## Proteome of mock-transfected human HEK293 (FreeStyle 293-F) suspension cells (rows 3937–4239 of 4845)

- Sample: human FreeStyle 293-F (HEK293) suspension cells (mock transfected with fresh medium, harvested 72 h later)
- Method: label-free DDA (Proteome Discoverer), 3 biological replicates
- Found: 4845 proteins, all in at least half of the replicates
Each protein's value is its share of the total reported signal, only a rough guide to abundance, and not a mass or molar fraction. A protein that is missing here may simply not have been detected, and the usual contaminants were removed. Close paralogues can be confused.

NUDT4: 7.4 ppm; UBE2A: 7.4 ppm; ATAT1: 7.4 ppm; MTMR9: 7.3 ppm; FOCAD: 7.3 ppm; CRTC1: 7.3 ppm; CDC20: 7.3 ppm; ARL5B: 7.3 ppm; RBM15B: 7.3 ppm; SMAD5: 7.3 ppm; CMC2: 7.3 ppm; MPC1: 7.3 ppm; GPC1: 7.3 ppm; GALNT18: 7.3 ppm; DNAJB12: 7.3 ppm.
ZFYVE19: 7.3 ppm; SLC31A1: 7.3 ppm; GATD1: 7.3 ppm; DCAF16: 7.3 ppm; SCLY: 7.3 ppm; COQ8B: 7.2 ppm; ZKSCAN1: 7.2 ppm; PDGFRL: 7.2 ppm; UBE2G1: 7.2 ppm; ERCC6L: 7.2 ppm; COX20: 7.2 ppm; MRGBP: 7.1 ppm; IRF2BPL: 7.1 ppm; DDA1: 7.1 ppm; TJP2: 7.1 ppm.
GAR1: 7.1 ppm; EPHA7: 7.1 ppm; SCD: 7.1 ppm; RAB34: 7.1 ppm; FOXC1: 7.1 ppm; QPCTL: 7.1 ppm; PNISR: 7.1 ppm; PCYT1A: 7.1 ppm; AAR2: 7 ppm; PLAT: 7 ppm; DHRS13: 7 ppm; DYNLT3: 7 ppm; SPG21: 7 ppm; DHRS1: 7 ppm; HERC5: 6.9 ppm.
EDRF1: 6.9 ppm; ACP2: 6.9 ppm; KMT2D: 6.9 ppm; ENTPD6: 6.9 ppm; CELSR2: 6.9 ppm; POMK: 6.9 ppm; MCCC1: 6.9 ppm; DDB2: 6.9 ppm; CNOT3: 6.8 ppm; CNNM3: 6.8 ppm; HS3ST3B1: 6.8 ppm; SPDL1: 6.8 ppm; CAMKK2: 6.8 ppm; EXD2: 6.8 ppm; NOC4L: 6.8 ppm.
TTC27: 6.8 ppm; TCEAL1: 6.8 ppm; UQCRH: 6.8 ppm; CA8: 6.8 ppm; NCBP3: 6.8 ppm; STAU2: 6.8 ppm; PRPF39: 6.8 ppm; NEDD4L: 6.8 ppm; KDELR1: 6.7 ppm; HMCN1: 6.7 ppm; ZNF629: 6.7 ppm; RFT1: 6.7 ppm; TSEN15: 6.7 ppm; INTS13: 6.7 ppm; AMFR: 6.7 ppm.
SPNS1: 6.7 ppm; METTL2B: 6.7 ppm; ATRX: 6.7 ppm; GPRIN1: 6.7 ppm; COL12A1: 6.6 ppm; TOM1L2: 6.6 ppm; UPF2: 6.6 ppm; HACD2: 6.6 ppm; CLSTN3: 6.6 ppm; GABARAPL1: 6.6 ppm; RELCH: 6.6 ppm; TYSND1: 6.6 ppm; LPCAT2: 6.6 ppm; XYLT2: 6.6 ppm; STC1: 6.6 ppm.
B3GALT6: 6.6 ppm; OTUD5: 6.6 ppm; PIGU: 6.6 ppm; TPM1: 6.6 ppm; C18orf8: 6.5 ppm; SHC1: 6.5 ppm; RNF25: 6.5 ppm; FADD: 6.5 ppm; TAF6: 6.5 ppm; HOMER1: 6.5 ppm; RAB33B: 6.5 ppm; TBC1D23: 6.4 ppm; POMGNT1: 6.4 ppm; ULK3: 6.4 ppm; SLC25A19: 6.4 ppm.
RDH14: 6.4 ppm; RRM2B: 6.4 ppm; TAOK3: 6.4 ppm; SERPINE2: 6.4 ppm; GPC2: 6.4 ppm; ANAPC10: 6.4 ppm; UPP1: 6.4 ppm; ARL2BP: 6.4 ppm; GALNT6: 6.4 ppm; WARS2: 6.3 ppm; SLC35E1: 6.3 ppm; GEMIN7: 6.3 ppm; XXYLT1: 6.3 ppm; SETD1A: 6.3 ppm; ASDURF: 6.3 ppm.
ARMH3: 6.3 ppm; YIPF6: 6.3 ppm; MOSPD1: 6.3 ppm; APOOL: 6.3 ppm; RPS19BP1: 6.3 ppm; GCNT1: 6.3 ppm, detected in 2 of 3; DDX59: 6.3 ppm; ADGRE5: 6.3 ppm; MCUB: 6.3 ppm; COG4: 6.3 ppm; BTAF1: 6.3 ppm; BRK1: 6.3 ppm; TMEM223: 6.2 ppm; ATG12: 6.2 ppm; VPS36: 6.2 ppm.
PTPRK: 6.2 ppm; APIP: 6.2 ppm; CHST14: 6.2 ppm; GTPBP10: 6.2 ppm; PTPRS: 6.2 ppm; BLOC1S1: 6.2 ppm; HAUS5: 6.2 ppm; TTC33: 6.2 ppm; Leucine-rich repeat-containing protein 57 (A0A3B3ISV5): 6.2 ppm; NOP9: 6.2 ppm; MED30: 6.1 ppm; PRR36: 6.1 ppm; PALM2AKAP2: 6.1 ppm; POLR3F: 6.1 ppm; MYO19: 6.1 ppm.
SERPINI1: 6.1 ppm; RTKN: 6.1 ppm; OXSM: 6.1 ppm; CTSA: 6.1 ppm; COPS9: 6.1 ppm; GOLGA4: 6.1 ppm; UXS1: 6.1 ppm; YAF2: 6 ppm; SNTB1: 6 ppm; GPM6B: 6 ppm; TM9SF2: 6 ppm; LSG1: 6 ppm; CEP41: 6 ppm; EHHADH: 5.9 ppm; MOCS2: 5.9 ppm.
AKAP9: 5.9 ppm; ADAM15: 5.9 ppm; PHKA1: 5.9 ppm; C10orf32: 5.9 ppm; PDCL: 5.9 ppm; ADAMTS15: 5.9 ppm; MT2A: 5.9 ppm; GPC4: 5.9 ppm; AMZ2: 5.9 ppm; RXRB: 5.8 ppm; ESRP2: 5.8 ppm; RPF2: 5.8 ppm; LENG1: 5.8 ppm; HIC2: 5.8 ppm; WDR75: 5.8 ppm.
MKRN2: 5.8 ppm; TRAF6: 5.8 ppm; B3GNT2: 5.8 ppm; CXADR: 5.8 ppm; MED6: 5.8 ppm; TRRAP: 5.7 ppm; ELP6: 5.7 ppm; HIP1R: 5.7 ppm; NUMB: 5.7 ppm; GFM2: 5.7 ppm; BET1: 5.7 ppm; GTPBP3: 5.7 ppm; SLC35F6: 5.7 ppm; DBI: 5.7 ppm; CCNA2: 5.7 ppm, detected in 2 of 3.
ZNF66: 5.7 ppm; AP1S2: 5.7 ppm; NME7: 5.7 ppm; UBE4A: 5.7 ppm; METTL2A: 5.7 ppm; FBXO30: 5.6 ppm; SMYD5: 5.6 ppm; CHURC1-FNTB: 5.6 ppm; TDP2: 5.6 ppm; ECT2: 5.6 ppm; BCAS3: 5.6 ppm; AZI1: 5.6 ppm; FTH1: 5.6 ppm; CTTNBP2NL: 5.6 ppm; COA1: 5.6 ppm.
TJAP1: 5.6 ppm; AMOTL1: 5.6 ppm; TCP11L1: 5.6 ppm; MRM3: 5.5 ppm; MYO9B: 5.5 ppm; KIF20A: 5.5 ppm; CTBS: 5.5 ppm; CTSV: 5.5 ppm; CPPED1: 5.5 ppm; BTN2A1: 5.5 ppm; RPUSD3: 5.5 ppm; FRA10AC1: 5.5 ppm; RFX5: 5.5 ppm; VWA9: 5.5 ppm; ZNF318: 5.5 ppm.
RALGAPA1: 5.5 ppm; ZNF143: 5.5 ppm; MGAT5: 5.5 ppm; HAUS4: 5.5 ppm; NUDT2: 5.5 ppm; UBE2J1: 5.4 ppm; SVIL: 5.4 ppm; NMNAT1: 5.4 ppm; TIMP1: 5.4 ppm, detected in 2 of 3; POGLUT1: 5.4 ppm; ZGPAT: 5.4 ppm, detected in 2 of 3; PRTFDC1: 5.4 ppm; C1orf52: 5.4 ppm; C8orf82: 5.4 ppm; LUC7L: 5.4 ppm.
HOXB9: 5.4 ppm; ACTR1B: 5.4 ppm; CAAP1: 5.4 ppm; SH3PXD2A: 5.4 ppm; GYG2: 5.4 ppm; WDR59: 5.4 ppm; CACUL1: 5.4 ppm; HDHD3: 5.4 ppm; EIF1AD: 5.4 ppm; APLP1: 5.3 ppm, detected in 2 of 3; HSF1: 5.3 ppm; ZWINT: 5.3 ppm; CCDC59: 5.3 ppm; TAF6L: 5.3 ppm; RB1: 5.3 ppm.
TPM2: 5.3 ppm; KIAA0319L: 5.3 ppm; NARS2: 5.3 ppm; STEEP1: 5.3 ppm; TBC1D1: 5.3 ppm; RBM5: 5.2 ppm; MANEA: 5.2 ppm; SETMAR: 5.2 ppm; WIPF2: 5.2 ppm; CASP8: 5.2 ppm; STBD1: 5.2 ppm; PRSS23: 5.2 ppm; ELOVL5: 5.2 ppm; FARS2: 5.2 ppm; LPCAT3: 5.2 ppm, detected in 2 of 3.
ZWILCH: 5.2 ppm; PLA2G4A: 5.2 ppm; CTCF: 5.2 ppm; HDAC3: 5.2 ppm; RASA1: 5.2 ppm; LOC100510742: 5.2 ppm; MMTAG2: 5.2 ppm; CARMIL1: 5.2 ppm; ANO10: 5.1 ppm; MAP2K3: 5.1 ppm; LLPH: 5.1 ppm; MPZL1: 5.1 ppm; DENND6A: 5.1 ppm; COA7: 5.1 ppm; VAMP2: 5.1 ppm.
NCK2: 5.1 ppm; ATP6V0A2: 5.1 ppm; PTPN9: 5.1 ppm; CUL4A: 5.1 ppm; LMCD1: 5.1 ppm; SAP130: 5.1 ppm; MICU2: 5.1 ppm; UTP3: 5.1 ppm; SS18: 5.1 ppm; WDR62: 5 ppm; MTMR2: 5 ppm; NOA1: 5 ppm; TARS3: 5 ppm; STX6: 5 ppm; SDAD1: 5 ppm.
NPTX2: 5 ppm; PPP4R1: 5 ppm; IFI30: 5 ppm.